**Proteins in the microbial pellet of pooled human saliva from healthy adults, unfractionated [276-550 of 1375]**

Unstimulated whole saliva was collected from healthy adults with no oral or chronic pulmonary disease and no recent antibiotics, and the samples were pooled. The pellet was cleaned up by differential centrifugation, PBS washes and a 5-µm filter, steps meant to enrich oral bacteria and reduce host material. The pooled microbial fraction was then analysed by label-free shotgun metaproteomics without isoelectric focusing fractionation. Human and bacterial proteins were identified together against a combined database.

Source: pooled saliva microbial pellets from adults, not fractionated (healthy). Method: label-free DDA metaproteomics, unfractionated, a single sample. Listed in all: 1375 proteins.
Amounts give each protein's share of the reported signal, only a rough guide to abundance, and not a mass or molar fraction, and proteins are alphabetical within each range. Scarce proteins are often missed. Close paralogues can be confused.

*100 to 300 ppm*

| Gene or accession | Protein |
| --- | --- |
| A2M | Alpha-2-macroglobulin |
| CA4 | Carbonic anhydrase 4 |
| CD9 | CD9 antigen |
| CDA | Cytidine deaminase |
| CFH | Complement factor H |
| CNN2 | Calponin-2 |
| CPNE1 | Copine-1 |
| DSC2 | Desmocollin-2 |
| DSG1 | Desmoglein-1 |
| FAM25G/FAM25C/FAM25A | Protein FAM25G |
| JUP | Junction plakoglobin |
| KLK14 | Kallikrein-14 |
| KRT31 | Keratin, type I cuticular Ha1 |
| MSN | Moesin |
| PPL | Periplakin |
| PRDX2 | Peroxiredoxin-2 |
| PRDX4 | Peroxiredoxin-4 |
| PTN | Pleiotrophin |
| RNASE4 | Ribonuclease 4 |
| RTN3 | Reticulon-3 |
| S100A16 | Protein S100-A16 |
| SEQF1066_01547 | ATP synthase subunit beta |
| SEQF1067_00817 | 50S ribosomal protein L7/L12 |
| SEQF1068_01647 | Formate acetyltransferase |
| SEQF1070_00859 | Pyruvate kinase |
| SEQF1072_01399 | Elongation factor G |
| SEQF1142_00326 | Elongation factor G |
| SEQF1142_01188 | Outer membrane protein 41 |
| SEQF1165_00960 | 30S ribosomal protein S2 |
| SEQF1166_01029 | 50S ribosomal protein L6 |
| SEQF1264_01179 | Hybrid peroxiredoxin hyPrx5 |
| SEQF1331_00884 | 50S ribosomal protein L11 |
| SEQF1366_00797 | Cell division protein FtsZ |
| SEQF1366_00812 | Phosphoenolpyruvate-protein phosphotransferase |
| SEQF1366_01967 | DNA-directed RNA polymerase subunit alpha |
| SEQF1366_01976 | 30S ribosomal protein S5 |
| SEQF1388_02054 | putative oxidoreductase/MSMEI_2347 |
| SEQF1593_00942 | 30S ribosomal protein S3 |
| SEQF1598_00269 | Glutaconyl-CoA decarboxylase subunit gamma |
| SEQF1598_00524 | Enolase |
| SEQF1598_01745 | Malate dehydrogenase |
| SEQF1607_00351 | Putative endo-beta-N-acetylglucosaminidase |
| SEQF1657_02064 | DNA-directed RNA polymerase subunit beta |
| SEQF1698_01902 | 50S ribosomal protein L7/L12 |
| SEQF1790_01285 | hypothetical protein |
| SEQF1799_00720 | 50S ribosomal protein L1 |
| SEQF1852_00112 | 50S ribosomal protein L19 |
| SEQF1899_01845 | Chaperone protein ClpB |
| SEQF1947_02076 | Formate acetyltransferase |
| SEQF1989_01819 | 50S ribosomal protein L2 |
| SEQF1996_01410 | 50S ribosomal protein L2 |
| SEQF1997_00765 | 50S ribosomal protein L31 type B |
| SEQF2031_00280 | Cell wall synthesis protein Wag31 |
| SEQF2031_00320 | L-lactate dehydrogenase 2 |
| SEQF2031_00594 | 30S ribosomal protein S1 |
| SEQF2142_01666 | Outer membrane protein class 4 |
| SEQF2142_01844 | 50S ribosomal protein L13 |
| SEQF2149_00040 | Outer membrane protein 41 |
| SEQF2344_01945 | Glyceraldehyde-3-phosphate dehydrogenase |
| SEQF2430_00257 | Ketol-acid reductoisomerase (NADP(+)) |
| SEQF2430_00469 | Elongation factor Tu |
| SEQF2430_00675 | Triosephosphate isomerase |
| SEQF2430_01260 | 60 kDa chaperonin 1 |
| SEQF2430_01351 | Maltodextrin phosphorylase |
| SEQF2430_01860 | 50S ribosomal protein L1 |
| SEQF2430_01964 | Cell wall synthesis protein Wag31 |
| SEQF2450_00619 | Trehalose import ATP-binding protein SugC |
| SEQF2450_00628 | 60 kDa chaperonin 1 |
| SEQF2578_00996 | Outer membrane porin F |
| SEQF2625_02053 | 30S ribosomal protein S3 |
| SEQF2679_02583 | Phosphoserine aminotransferase |
| SEQF2734_01068 | Malate dehydrogenase |
| SEQF2752_00672 | Succinate--CoA ligase |
| SEQF2752_00693 | Fructose-bisphosphate aldolase class 1 |
| SEQF2777_01076 | Flagellin |
| SEQF2791_02309 | Methylmalonyl-CoA carboxyltransferase 5S subunit |
| SEQF2811_00788 | DNA-binding protein HU 1 |
| SEQF2842_01098 | NAD-specific glutamate dehydrogenase |
| SEQF2920_00475 | Enolase |
| SEQF3059_02406 | Elongation factor Tu |
| SEQF3060_01039 | ATP synthase subunit alpha |
| SEQF3060_01653 | 30S ribosomal protein S5 |
| SEQF3060_01805 | Fumarate hydratase class II |
| SEQF3060_01858 | Triosephosphate isomerase |
| SEQF3075_01471 | 30S ribosomal protein S2 |
| SEQF3079_03876 | hypothetical protein |
| SEQF3091_00731 | 50S ribosomal protein L29 |
| SEQF3096_00028 | 30S ribosomal protein S18 1 |
| SEQF3096_01268 | 50S ribosomal protein L20 |
| SEQF3096_01700 | 30S ribosomal protein S9 |
| SEQF3096_01701 | 50S ribosomal protein L13 |
| SYNGR2 | Synaptogyrin-2 |
| TAGLN2 | Transgelin-2 |
| TF | Serotransferrin |
| TMSB4X | Thymosin beta-4 |
| YWHAH | 14-3-3 protein eta |

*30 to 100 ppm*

| Gene or accession | Description |
| --- | --- |
| ARRB2 | Beta-arrestin-2 |
| CDH1 | Cadherin-1 |
| CNFN | Cornifelin |
| CORO7 | Coronin-7 |
| CPE | Carboxypeptidase E |
| CST2 | Cystatin-SA |
| CSTA | Cystatin-A |
| DNM2 | Dynamin-2 |
| GYG1 | Glycogenin-1 |
| H2AZ2/H2AZ1 | Histone H2A.V |
| IVL | Involucrin |
| KLK13 | Kallikrein-13 |
| KRT36 | Keratin, type I cuticular Ha6 |
| KRT6C | Keratin, type II cytoskeletal 6C |
| KRT84 | Keratin, type II cuticular Hb4 |
| MME | Neprilysin |
| MYH14 | Myosin-14 |
| NUCB2 | Nucleobindin-2 |
| PGM2 | Phosphopentomutase |
| PHB1 | Prohibitin 1 |
| PLEK | Pleckstrin |
| PLP2 | Proteolipid protein 2 |
| RP2 | Protein XRP2 |
| S100A14 | Protein S100-A14 |
| S100A2 | Protein S100-A2 |
| S100A7 | Protein S100-A7 |
| SBSN | Suprabasin |
| SCEL | Sciellin |
| SDCBP | Syntenin-1 |
| SEQF1039_00186 | Glyceraldehyde-3-phosphate dehydrogenase 2 |
| SEQF1039_00822 | 30S ribosomal protein S7 |
| SEQF1039_01063 | Dihydrolipoyl dehydrogenase |
| SEQF1059_00262 | 30S ribosomal protein S7 |
| SEQF1065_00771 | hypothetical protein |
| SEQF1066_01173 | putative NADH oxidase |
| SEQF1066_01195 | 50S ribosomal protein L10 |
| SEQF1067_01490 | Pyruvate oxidase |
| SEQF1069_00123 | 50S ribosomal protein L28 |
| SEQF1070_00139 | 50S ribosomal protein L18 |
| SEQF1070_00466 | 30S ribosomal protein S6 |
| SEQF1100_01966 | 50S ribosomal protein L5 |
| SEQF1100_01968 | 50S ribosomal protein L14 |
| SEQF1142_00306 | Elongation factor Tu |
| SEQF1159_00970 | Elongation factor Tu-A |
| SEQF1159_01306 | putative methylmalonyl-CoA mutase large subunit |
| SEQF1160_01013 | Alkyl hydroperoxide reductase subunit C |
| SEQF1165_00258 | 30S ribosomal protein S9 |
| SEQF1165_00884 | 50S ribosomal protein L18 |
| SEQF1165_01247 | DNA-binding protein HU-beta |
| SEQF1165_01557 | Major outer membrane protein P.IB |
| SEQF1165_02110 | hypothetical protein |
| SEQF1166_00732 | Outer membrane protein class 4 |
| SEQF1183_00588 | Succinate--CoA ligase |
| SEQF1195_01697 | hypothetical protein |
| SEQF1239_00459 | Elongation factor Tu 2 |
| SEQF1261_00267 | 30S ribosomal protein S12 |
| SEQF1275_01201 | Enolase |
| SEQF1331_01728 | 30S ribosomal protein S8 |
| SEQF1366_00481 | Triosephosphate isomerase |
| SEQF1367_02119 | Inosine-5-monophosphate dehydrogenase |
| SEQF1388_00220 | Glucose-6-phosphate isomerase |
| SEQF1388_01510 | Polyribonucleotide nucleotidyltransferase |
| SEQF1400_01935 | 50S ribosomal protein L6 |
| SEQF1525_01780 | 30S ribosomal protein S10 |
| SEQF1598_00017 | Glyceraldehyde-3-phosphate dehydrogenase |
| SEQF1598_00565 | Putative sensory transducer protein YfmS |
| SEQF1598_01871 | Succinate--CoA ligase |
| SEQF1601_00270 | 50S ribosomal protein L2 |
| SEQF1605_00360 | 30S ribosomal protein S19 |
| SEQF1616_01128 | NADP-specific glutamate dehydrogenase |
| SEQF1616_02084 | ATP synthase subunit beta |
| SEQF1616_02093 | hypothetical protein |
| SEQF1647_00313 | Cell division protein FtsZ |
| SEQF1647_01786 | 50S ribosomal protein L17 |
| SEQF1653_00322 | 60 kDa chaperonin |
| SEQF1657_01468 | Enolase |
| SEQF1659_00274 | 50S ribosomal protein L9 |
| SEQF1663_01065 | Pyruvate synthase |
| SEQF1666_02162 | Glucose-1-phosphate thymidylyltransferase |
| SEQF1674_00209 | Flagellin |
| SEQF1702_01582 | 50S ribosomal protein L3 |
| SEQF1790_00388 | Copper-containing nitrite reductase |
| SEQF1790_01422 | Major outer membrane protein P.IB |
| SEQF1800_00255 | 2-amino-3-ketobutyrate coenzyme A ligase |
| SEQF1852_00058 | 50S ribosomal protein L3 |
| SEQF1852_01092 | Serine hydroxymethyltransferase |
| SEQF1854_02211 | Flagellin |
| SEQF1881_01643 | Toxin A |
| SEQF1887_02294 | TonB-dependent receptor SusC |
| SEQF1888_00706 | Fructose-bisphosphate aldolase |
| SEQF1893_00387 | Alkyl hydroperoxide reductase subunit C |
| SEQF1893_00732 | Outer membrane protein 41 |
| SEQF1899_01778 | 50S ribosomal protein L14 |
| SEQF1901_00844 | Elongation factor Tu |
| SEQF1914_02287 | Dihydroanticapsin 7-dehydrogenase |
| SEQF1927_03162 | Fe(2+) transporter FeoB |
| SEQF1940_02105 | Flagellar filament outer layer protein |
| SEQF1979_01623 | Formate acetyltransferase |
| SEQF1989_00654 | Outer membrane protein 40 |
| SEQF1989_01435 | Outer membrane protein 41 |
| SEQF1994_00932 | 50S ribosomal protein L7/L12 |
| SEQF1999_00609 | PTS system glucose-specific EIICBA component |
| SEQF1999_01547 | Phosphoglycerate kinase |
| SEQF2071_00668 | L-lactate dehydrogenase 1 |
| SEQF2197_00469 | 30S ribosomal protein S10 |
| SEQF2197_01296 | Bifunctional protein PutA |
| SEQF2213_00149 | Membrane lipoprotein TmpC |
| SEQF2214_00064 | 50S ribosomal protein L27 |
| SEQF2219_01450 | Maltose/maltodextrin-binding protein |
| SEQF2221_01581 | 50S ribosomal protein L5 |
| SEQF2243_00861 | Glutaconyl-CoA decarboxylase subunit gamma |
| SEQF2400_01114 | Pyruvate kinase |
| SEQF2400_01452 | L-lactate dehydrogenase |
| SEQF2430_00032 | 1,4-alpha-glucan branching enzyme GlgB |
| SEQF2430_00133 | ESAT-6-like protein EsxA |
| SEQF2430_00134 | ESAT-6-like protein EsxB |
| SEQF2430_00281 | NADP-specific glutamate dehydrogenase |
| SEQF2430_00543 | Pyruvate, phosphate dikinase |
| SEQF2430_00844 | 30S ribosomal protein S6 |
| SEQF2430_01051 | Acetoin:2,6-dichlorophenolindophenol oxidoreductase subunit beta |
| SEQF2430_01310 | 30S ribosomal protein S4 |
| SEQF2430_01488 | Maltodextrin-binding protein MdxE |
| SEQF2430_01526 | Phosphoenolpyruvate-protein phosphotransferase |
| SEQF2430_01697 | Transketolase |
| SEQF2430_01800 | Fumarate reductase flavoprotein subunit |
| SEQF2430_01852 | Ribose import binding protein RbsB |
| SEQF2430_02046 | Modulator of FtsH protease HflK |
| SEQF2430_02050 | Glucose-1-phosphate adenylyltransferase |
| SEQF2450_01003 | NAD-dependent malic enzyme |
| SEQF2450_01101 | Fructose-bisphosphate aldolase |
| SEQF2450_01450 | 50S ribosomal protein L4 |
| SEQF2487_01743 | ATP synthase subunit beta |
| SEQF2502_00631 | Glyceraldehyde-3-phosphate dehydrogenase |
| SEQF2502_01690 | 2,3-bisphosphoglycerate-dependent phosphoglycerate mutase |
| SEQF2529_01425 | hypothetical protein |
| SEQF2555_00829 | hypothetical protein |
| SEQF2564_01288 | putative methylmalonyl-CoA mutase large subunit |
| SEQF2580_00308 | Major outer membrane protein |
| SEQF2580_00432 | DNA-binding protein HU |
| SEQF2581_01492 | hypothetical protein |
| SEQF2616_00755 | TonB-dependent receptor SusC |
| SEQF2617_02166 | Elongation factor Tu |
| SEQF2626_00917 | hypothetical protein |
| SEQF2679_01273 | DNA-binding protein HU-beta |
| SEQF2689_01736 | 30S ribosomal protein S10 |
| SEQF2705_00310 | Elongation factor Tu |
| SEQF2709_05961 | 50S ribosomal protein L1 |
| SEQF2720_02027 | Chaperone protein HtpG |
| SEQF2732_02120 | Elongation factor Tu |
| SEQF2734_01083 | 30S ribosomal protein S2 |
| SEQF2745_00409 | 50S ribosomal protein L14 |
| SEQF2752_01589 | DNA-binding protein HU |
| SEQF2777_01344 | Elongation factor Tu |
| SEQF2804_00779 | Fine tangled pili major subunit |
| SEQF2805_01020 | S-layer protein SlpA |
| SEQF2811_01269 | putative oxidoreductase YjmC |
| SEQF2853_01082 | Isocitrate dehydrogenase |
| SEQF2891_00130 | 50S ribosomal protein L13 |
| SEQF2899_00244 | 30S ribosomal protein S7 |
| SEQF2904_02200 | Glucose-6-phosphate isomerase |
| SEQF2913_00578 | 30S Ribosomal protein S1 |
| SEQF2913_00588 | 2,3-bisphosphoglycerate-dependent phosphoglycerate mutase |
| SEQF2919_00497 | 2,3-bisphosphoglycerate-independent phosphoglycerate mutase |
| SEQF2922_00844 | 50S ribosomal protein L25 |
| SEQF3054_00366 | ATP-dependent Clp protease ATP-binding subunit ClpC |
| SEQF3060_01673 | hypothetical protein |
| SEQF3069_02433 | 30S ribosomal protein S8 |
| SEQF3092_00764 | Chaperone protein DnaK |
| SEQF3096_00754 | Trigger factor |
| SEQF3096_00918 | Elongation factor Ts |
| SEQF3096_01082 | Phosphoglycerate kinase |
| SEQF3096_01353 | NAD-dependent malic enzyme |
| SEQF3096_01707 | 30S ribosomal protein S13 |
| SEQF3096_01727 | 50S ribosomal protein L22 |
| SEQF3096_01804 | Trehalose import ATP-binding protein SugC |
| SEQF3096_02057 | hypothetical protein |
| SRI | Sorcin |
| TALDO1 | Transaldolase |
| TFF3 | Trefoil factor 3 |